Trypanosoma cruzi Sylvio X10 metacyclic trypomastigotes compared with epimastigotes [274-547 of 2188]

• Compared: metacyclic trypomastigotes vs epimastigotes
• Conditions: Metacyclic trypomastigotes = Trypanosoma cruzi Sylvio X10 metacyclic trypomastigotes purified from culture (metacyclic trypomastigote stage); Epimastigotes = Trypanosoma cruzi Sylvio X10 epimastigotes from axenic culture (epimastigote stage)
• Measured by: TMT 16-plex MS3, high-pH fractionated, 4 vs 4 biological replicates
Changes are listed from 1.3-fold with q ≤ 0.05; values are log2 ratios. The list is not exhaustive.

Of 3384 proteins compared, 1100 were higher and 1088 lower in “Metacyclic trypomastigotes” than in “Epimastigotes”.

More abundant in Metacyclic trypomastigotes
symbol,name,log2 ratio,same direction in
C4B63_22g51,Cytidyltransferase-like domain-containing protein,+2.0,4/4
Tc00.1047053506559.20,Uncharacterized protein,+2.0,4/4
C4B63_4g99,Uncharacterized protein,+2.0,4/4
C4B63_35g191,6-phosphogluconolactonase,+2.0,4/4
TCDM_01708,Electron transfer flavoprotein-ubiquinone oxidoreductase,+2.0,4/4
C3747_148g106,Uncharacterized protein,+2.0,4/4
C4B63_58g58,Leucine-rich repeat protein (LRRP),+2.0,4/4
TCDM_07033,MSP domain-containing protein,+2.0,4/4
C4B63_11g25,(d)CMP kinase,+2.0,4/4
ECC02_001667,Glycerol-3-phosphate dehydrogenase NAD-dependent N-terminal domain-containing protein,+2.0,4/4
C3747_12g423,Putative Paraflagellar Rod Proteome Component 9,+2.0,4/4
TCDM_02122,Kinesin,+2.0,4/4
Tc00.1047053508461.310,"Protein kinase A catalytic subunit isoform 1, putative",+2.0,4/4
C4B63_7g203,Putative antigenic protein,+2.0,4/4
Tc00.1047053511323.60,Uncharacterized protein,+2.0,4/4
ECC02_003877,C3H1-type domain-containing protein,+2.0,4/4
C4B63_51g86,C2 domain-containing protein,+2.0,4/4
TCDM_09277,Amastin,+2.0,4/4
C4B63_23g226,Right handed beta helix domain-containing protein,+2.0,4/4
TCDM_05011,Uncharacterized protein,+1.9,4/4
TCDM_09121,Pan3 pseudokinase domain-containing protein,+1.9,4/4
C3747_20g38,Tetratricopeptide repeat protein 29,+1.9,4/4
C4B63_2g105,Uncharacterized protein,+1.9,4/4
TCDM_10462,Mucin-associated surface protein (MASP),+1.9,4/4
TCDM_00325,Phosphatidylinositol-4-phosphate 5-kinase,+1.9,4/4
C4B63_133g41,Putative dynein heavy chain,+1.9,4/4
C3747_32g246c,Uncharacterized protein,+1.9,4/4
TCDM_00262,mitogen-activated protein kinase kinase,+1.9,4/4
TCDM_01263,Uncharacterized protein,+1.9,4/4
C4B63_52g30,Uncharacterized protein,+1.9,4/4
TCDM_11736,Uncharacterized protein,+1.9,4/4
C4B63_61g133,Putative kinesin,+1.9,4/4
C4B63_17g198,DUF4200 domain-containing protein,+1.9,4/4
C4B63_55g34,Paraflagellar rod protein 2,+1.9,4/4
Tc00.1047053511903.190,STOP axonemal protein,+1.9,4/4
Tc00.1047053507167.80,"Trans-sialidase, putative",+1.9,4/4
MOQ_002422,"Trans-sialidase, putative",+1.9,4/4
Tc00.1047053503643.30,Uncharacterized protein,+1.9,4/4
C4B63_10g125,Ankyrin repeat protein,+1.9,4/4
C4B63_7g251,EF-hand domain-containing protein,+1.9,4/4
C3747_1g476,Putative Unc104-like kinesin,+1.9,4/4
C4B63_52g53,Cilia- and flagella-associated protein 263,+1.9,4/4
C3747_9g256,Putative radial spoke protein 3,+1.8,4/4
C4B63_7g147,Uncharacterized protein,+1.8,4/4
TCDM_04711,Uncharacterized protein,+1.8,4/4
C4B63_18g1141c,Paraflagellar rod component,+1.8,4/4
Tc00.1047053511507.100,NFACT RNA-binding domain-containing protein,+1.8,4/4
TCDM_07856,Dynein heavy chain,+1.8,4/4
MOQ_004828,"Protein kinase, putative,serine/threonine protein kinase, putative",+1.8,4/4
C4B63_148g33,Uncharacterized protein,+1.8,4/4
C4B63_6g500,Putative dynein heavy chain,+1.8,4/4
C4B63_11g52,Uncharacterized protein,+1.8,4/4
TCDM_06281,Uncharacterized protein,+1.8,4/4
C4B63_19g46,Putative retrotransposon hot spot protein (RHS),+1.8,4/4
C3747_111g160,LIM zinc-binding domain-containing protein,+1.8,4/4
C4B63_93g6,"Putative trans-sialidase, Group II",+1.8,4/4
TCDM_04753,Uncharacterized protein,+1.8,4/4
C4B63_2g1634c,Uncharacterized protein,+1.8,4/4
C3747_336g6,Putative monoglyceride lipase,+1.8,4/4
TCDM_01736,NadR/Ttd14 AAA domain-containing protein,+1.8,4/4
TCDM_14097,EF-hand domain-containing protein,+1.8,4/4
C4B63_48g166,Uncharacterized protein,+1.8,4/4
C4B63_116g4,Plasma membrane ATPase,+1.8,4/4
C3747_273g32,Putative retrotransposon hot spot protein (RHS),+1.8,4/4
TCDM_05710,Uncharacterized protein,+1.8,4/4
TCDM_07300,Nicastrin,+1.8,4/4
C4B63_2g211,Flagellum attachment zone protein 4,+1.8,4/4
TCDM_10292,fructose-bisphosphatase,+1.8,4/4
C4B63_2g437,EF-hand domain-containing protein,+1.8,4/4
C4B63_3g1132,"Putative trans-sialidase, Group I",+1.8,4/4
C4B63_44g188,C2 domain-containing protein,+1.8,4/4
C4B63_16g161,STAS domain-containing protein,+1.8,4/4
C4B63_13g296,Uncharacterized protein,+1.8,4/4
C4B63_59g117,EF-hand domain-containing family member C2,+1.8,4/4
TCDM_01846,Uncharacterized protein,+1.8,4/4
TCDM_13461,Retrotransposon hot spot (RHS) protein,+1.8,4/4
C3747_322g12,B30.2/SPRY domain-containing protein,+1.8,4/4
C4B63_39g354,EF-hand domain-containing protein,+1.7,4/4
Tc00.1047053511751.22,Ubiquitin-like domain-containing protein,+1.7,4/4
TCDM_03750,Cilia-and flagella-associated protein 96,+1.7,4/4
C4B63_17g249,PPM-type phosphatase domain-containing protein,+1.7,4/4
ECC02_003292,Clu domain-containing protein,+1.7,4/4
C4B63_18g208,Meiosis-specific nuclear structural protein 1,+1.7,4/4
C4B63_19g135,Ubiquitin carboxyl-terminal hydrolase,+1.7,4/4
C4B63_85g66,EF-hand domain-containing protein,+1.7,4/4
Tc00.1047053508257.150,Small nuclear ribonucleoprotein Sm D3,+1.7,4/4
C3747_21g202,U2A'/phosphoprotein 32 family A C-terminal domain-containing protein,+1.7,4/4
C4B63_1g39,Putative paraflagellar rod component,+1.7,4/4
Tc00.1047053503823.10,"Serine/threonine-protein phosphatase PGAM5, mitochondrial",+1.7,4/4
TCDM_04237,Uncharacterized protein,+1.7,4/4
C4B63_38g295,Putative choline/carnitine O-acyltransferase,+1.7,4/4
C4B63_48g114,MORN repeat-containing protein,+1.7,4/4
C4B63_133g39,Uncharacterized protein,+1.7,4/4
TCDM_01047,Enkurin domain-containing protein,+1.7,4/4
MOQ_006546,Enkurin domain-containing protein,+1.7,4/4
TCTS-193,Trans-sialidase homolog,+1.7,4/4
C4B63_13g160,"Putative 6-phosphofructo-2-kinase/fructose-2,6-bisphosphatase, putative",+1.7,4/4
C4B63_39g359,Uncharacterized protein,+1.7,4/4
TCDM_13787,Peptidyl-prolyl cis-trans isomerase,+1.7,4/4
C4B63_7g428,Uncharacterized protein,+1.7,4/4
C4B63_138g38,Uncharacterized protein,+1.7,4/4
TCDM_05815,B30.2/SPRY domain-containing protein,+1.7,4/4
C4B63_127g27,Cilia- and flagella-associated protein 43,+1.7,4/4
C3747_23g134,Uncharacterized protein,+1.7,4/4
C4B63_7g172,Uncharacterized protein,+1.7,4/4
C4B63_26g227,Putative actin-like protein,+1.7,4/4
C3747_117g84,Cytochrome b5 domain-containing protein 1,+1.7,4/4
C4B63_42g100,Putative calcium-binding protein,+1.7,4/4
C4B63_8g188,Ras-related protein Rab,+1.7,4/4
C4B63_192g14,OCRE domain-containing protein,+1.7,4/4
TCDM_04149,Protein dpy-30,+1.7,4/4
C4B63_14g159,Immunodominant antigen,+1.7,4/4
TCDM_03589,D-isomer specific 2-hydroxyacid dehydrogenase-protein,+1.7,4/4
TCDM_02234,Uncharacterized protein,+1.7,4/4
Tc00.1047053511277.340,Uncharacterized protein,+1.7,4/4
C4B63_4g184,Citrate synthase,+1.6,4/4
Tc00.1047053511825.63,peptidylprolyl isomerase,+1.6,4/4
C3747_78g7,Putative metacaspase,+1.6,4/4
TCDM_02425,"1,2-Dihydroxy-3-keto-5-methylthiopentene dioxygenase",+1.6,4/4
TCDM_01863,Sodium stibogluconate resistance protein,+1.6,4/4
ECC02_008011,Cyclic nucleotide-binding domain-containing protein,+1.6,4/4
C4B63_128g242c,Dynein light chain,+1.6,4/4
C4B63_4g87,MORN repeat-containing protein 3,+1.6,4/4
TCDM_05509,Uncharacterized protein,+1.6,4/4
Tc00.1047053507023.80,Uncharacterized protein,+1.6,4/4
TCDM_04625,Calpain cysteine peptidase,+1.6,4/4
Tc00.1047053507165.30,EF-hand domain-containing protein,+1.6,4/4
TCDM_03439,Uncharacterized protein,+1.6,4/4
C4B63_84g160c,Putative paraflagellar rod component,+1.6,4/4
C4B63_14g167,C2 domain-containing protein,+1.6,4/4
A0A2S1JL29,Alcohol dehydrogenase,+1.6,4/4
C3747_68g161,Amastigote surface antigen,+1.6,4/4
TCDM_07459,Cilia- and flagella-associated protein 52,+1.6,4/4
Tc00.1047053506871.40,Bardet-Biedl syndrome 9 protein,+1.6,4/4
C4B63_13g240,Uncharacterized protein,+1.6,4/4
MOQ_004464,glycerol kinase,+1.6,4/4
C4B63_63g39,EF-hand domain-containing protein,+1.6,4/4

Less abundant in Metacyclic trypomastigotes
gene name,description,log2 ratio,same direction in
C4B63_148g35,Putative zinc finger protein 2,-2.0,4/4
C3747_193g57,Solanesyl-diphosphate synthase,-2.0,4/4
Tc00.1047053503453.10,NADH-ubiquinone oxidoreductase complex I subunit,-2.0,4/4
C3747_120g133,Uncharacterized protein,-2.0,4/4
C3747_135g34,Uncharacterized protein,-2.0,4/4
C3747_1g707,Putative 60S ribosomal subunit protein L31,-2.0,4/4
C4B63_9g220,Thioredoxin domain-containing protein,-2.0,4/4
TCDM_14088,Uncharacterized protein,-2.0,4/4
Tc00.1047053508661.20,Ubiquitin-ribosomal protein eL40 fusion protein,-2.0,4/4
TCDM_14024,Prefoldin subunit 2,-2.0,4/4
C4B63_11g70,Putative mitochondrial RNA binding complex 1 subunit,-2.0,4/4
TCDM_02172,Replication factor C,-2.0,4/4
Tc00.1047053506213.80,"60S ribosomal protein L17, putative",-2.0,4/4
Tc00.1047053506327.30,SCD domain-containing protein,-2.0,4/4
TCDM_02323,NTF2 domain-containing protein,-2.0,4/4
C4B63_128g49,RNA helicase,-1.9,4/4
TCDM_06022,Putative RNA-editing complex protein MP81,-1.9,4/4
C4B63_22g77,Uncharacterized protein,-1.9,4/4
C4B63_104g83,Putative adrenodoxin,-1.9,4/4
C4B63_9g323,Uncharacterized protein,-1.9,4/4
C3747_47g287,Putative Zinc-finger containing protein,-1.9,4/4
C4B63_28g68,Putative actin 3,-1.9,4/4
C3747_18g223,Putative RNA-binding protein 29,-1.9,4/4
C3747_252g5,Calreticulin,-1.9,4/4
TCDM_06623,Flap endonuclease 1,-1.9,4/4
C3747_193g64,40S ribosomal protein S3,-1.9,4/4
C4B63_322g8,tRNA-dihydrouridine(16/17) synthase,-1.9,4/4
MOQ_002083,Uncharacterized protein,-1.9,4/4
C3747_29g255,Putative Unc104-like kinesin,-1.9,4/4
C4B63_34g316,SRP9 domain-containing protein,-1.9,4/4
C4B63_7g345,Transmembrane 9 superfamily member,-1.9,4/4
Tc00.1047053510575.200,"Chaperone DnaJ protein, putative",-1.9,4/4
C4B63_235g10,Transmembrane protein,-1.8,4/4
Tc00.1047053508461.500,Large ribosomal subunit protein uL15,-1.8,4/4
A6N829,Kinetoplast-associated protein Tcp16,-1.8,4/4
Tc00.1047053507991.40,PH domain-containing protein,-1.8,4/4
C4B63_2g152,Chromosome passenger complex (CPC) protein INCENP N terminal,-1.8,4/4
C3747_99g670c,Putative 60S ribosomal protein L36,-1.8,4/4
C4B63_22g288,Putative Midasin,-1.8,4/4
TCDM_02352,RNA-binding protein,-1.8,4/4
Tc00.1047053511277.160,Ribosomal protein,-1.8,4/4
Tc00.1047053510149.140,"RNA-binding protein, putative",-1.8,4/4
Tc00.1047053509979.90,"60S ribosomal protein L35, putative",-1.8,4/4
ECC02_012234,Retrotransposon hot spot (RHS) protein,-1.8,4/4
Tc00.1047053506563.210,"Calpain-like cysteine peptidase, putative",-1.8,4/4
C3747_10g6,Putative receptor for activated C kinase 1,-1.8,4/4
TCDM_05753,AAA ATPase,-1.8,4/4
C4B63_26g317,Threonyl/alanyl tRNA synthetase SAD domain-containing protein,-1.8,4/4
ECC02_000358,Zinc finger CCCH domain-containing protein 47,-1.8,4/4
C4B63_11g473,DNL-type domain-containing protein,-1.8,4/4
MOQ_001896,"dTDP-glucose 4,6-dehydratase, putative",-1.8,4/4
TCDM_05286,Mitochondrial carrier protein,-1.8,4/4
C4B63_8g62,NUC153 domain-containing protein,-1.8,4/4
Tc00.1047053509023.190,Uncharacterized protein,-1.8,4/4
C3747_26g205,Uncharacterized protein,-1.8,4/4
Tc00.1047053511385.100,Uncharacterized protein,-1.8,4/4
C4B63_4g487,Methyltransferase type 11 domain-containing protein,-1.7,4/4
TCDM_07108,Uncharacterized protein,-1.7,4/4
ECC02_005623,Phosphatidylinositol-4-phosphate 5-kinase related,-1.7,4/4
Tc00.1047053507521.30,Multifunctional methyltransferase subunit TRM112,-1.7,4/4
ECC02_005312,60S ribosomal protein L10,-1.7,4/4
C4B63_8g500,sphingosine kinase,-1.7,4/4
Tc00.1047053506999.30,Uncharacterized protein,-1.7,4/4
TCDM_06504,Flagellar attachment zone protein 1 conserved domain-containing protein,-1.7,4/4
C3747_116g35,Ribosomal protein S10p/S20,-1.7,4/4
TCDM_05642,Uncharacterized protein,-1.7,4/4
C3747_104g663c,40S ribosomal protein S14,-1.7,4/4
TCDM_01841,Transmembrane protein,-1.7,4/4
C4B63_13g261,Uncharacterized protein,-1.7,4/4
C4B63_4g1393c,U1-type domain-containing protein,-1.7,4/4
C4B63_2g354,Isopentenyl-diphosphate delta-isomerase,-1.7,4/4
TCDM_06835,Uncharacterized protein,-1.7,4/4
C4B63_4g515,Uncharacterized protein,-1.7,4/4
TCDM_00165,Peroxin 19,-1.7,4/4
C3747_47g47,Present in the outer mitochondrial membrane proteome 25,-1.7,4/4
Tc00.1047053508811.30,Uncharacterized protein,-1.7,4/4
C4B63_93g62,Pentacotripeptide-repeat region of PRORP domain-containing protein,-1.7,4/4
TCDM_08489,Uncharacterized protein,-1.7,4/4
Tc00.1047053510579.70,"Nascent polypeptide associated complex subunit, putative",-1.6,4/4
C4B63_21g249,Putative nucleoside phosphatase,-1.6,4/4
Tc00.1047053509429.59,Mucin-associated surface protein (MASP),-1.6,4/4
C4B63_113g64,Uncharacterized protein,-1.6,4/4
Tc00.1047053506755.160,"AAA ATPase, putative",-1.6,4/4
Tc00.1047053511071.171,"60S ribosomal protein L12, putative",-1.6,4/4
C3747_96g103,Protein phosphatase inhibitor 2,-1.6,4/4
TCDM_01297,Heat shock 70 kDa protein,-1.6,4/4
C4B63_9g246,Putative rRNA methyltransferase,-1.6,4/4
C3747_2g483,Putative ribosome biogenesis protein,-1.6,4/4
Tc00.1047053510445.61,Rhodanese domain-containing protein,-1.6,4/4
C4B63_338g16,Putative cell cycle sequence binding phosphoprotein (RBP33),-1.6,4/4
Tc00.1047053506679.100,"40S ribosomal protein S18, putative",-1.6,4/4
C4B63_4g118,Hsp70 protein,-1.6,4/4
Tc00.1047053508461.480,"60S ribosomal protein L23, putative",-1.6,4/4
C3747_124g69,Putative 60S ribosomal protein L11,-1.6,4/4
C4B63_21g86,Glutamic acid rich protein,-1.6,4/4
C3747_24g19,tRNA-dihydrouridine(47) synthase,-1.6,4/4
TCDM_07072,tRNA 4-demethylwyosine synthase (AdoMet-dependent),-1.6,4/4
C4B63_184g39,Putative heat shock protein DNAJ,-1.6,4/4
C4B63_87g26,Putative formin homology 2 (FH2) domain protein,-1.6,4/4
TCDM_05259,Pumilio/PUF RNA binding protein 2,-1.6,4/4
C3747_4g767,Scaffold protein Nfu/NifU N-terminal domain-containing protein,-1.6,4/4
C4B63_61g24,Putative FG-GAP repeat protein,-1.6,4/4
C4B63_233g12,Putative rRNA processing protein,-1.6,4/4
C4B63_24g191,Deoxyhypusine hydroxylase,-1.6,4/4
C4B63_34g366,Uncharacterized protein,-1.6,4/4
C3747_13g41,Putative arginine N-methyltransferase,-1.6,4/4
TCDM_09441,Uncharacterized protein,-1.6,4/4
Tc00.1047053508551.20,40S ribosomal protein S12,-1.6,4/4
Q6QT93,Putative amino acid transporter PAT12,-1.6,4/4
C4B63_49g118,UDP-galactose transporter,-1.6,4/4
C4B63_118g20,Putative retrotransposon hot spot (RHS) protein,-1.6,4/4
Tc00.1047053511815.50,C3H1-type domain-containing protein,-1.6,4/4
PZFP1,Poly-zinc finger protein 1,-1.6,4/4
C4B63_26g204,phosphomevalonate kinase,-1.5,4/4
C4B63_55g91,WW domain-containing protein,-1.5,4/4
C4B63_293g3,Uncharacterized protein,-1.5,4/4
C4B63_72g79,Putative inositol 5-phosphatase 1,-1.5,4/4
C4B63_40g52,Tetratricopeptide SHNi-TPR domain-containing protein,-1.5,4/4
C3747_62g760c,Putative 60S ribosomal protein L30,-1.5,4/4
C3747_366g24,Putative 40S ribosomal protein S11,-1.5,4/4
C3747_172g31,Putative 40S ribosomal protein S5,-1.5,4/4
TCDM_04343,Uncharacterized protein,-1.5,4/4
C4B63_5g352,Present in the outer mitochondrial membrane proteome 10,-1.5,4/4
TCDM_02118,RNA-binding protein,-1.5,4/4
C4B63_58g145,Putative R27-2 protein,-1.5,4/4
C4B63_18g347,B box-type domain-containing protein,-1.5,4/4
Tc00.1047053511815.40,"Guide RNA associated protein, GAP2",-1.5,4/4
C4B63_25g234,RNA cytidine acetyltransferase,-1.5,4/4
C4B63_233g19,Ribosomal protein L15,-1.5,4/4
C4B63_48g103,CCAAT-binding factor domain-containing protein,-1.5,4/4
Tc00.1047053510105.210,"Mitochondrial ATP-dependent zinc metallopeptidase, putative",-1.5,4/4
C4B63_76g30,Putative prefoldin,-1.5,4/4
TCDM_01579,Uncharacterized protein,-1.5,4/4
C4B63_93g66,HTH OST-type domain-containing protein,-1.5,4/4
Tc00.1047053509793.30,"Kinetoplast DNA-associated protein, putative",-1.5,4/4
MOQ_009391,"Cysteine proteinase, putative",-1.5,4/4
C4B63_32g21,START domain-containing protein,-1.5,4/4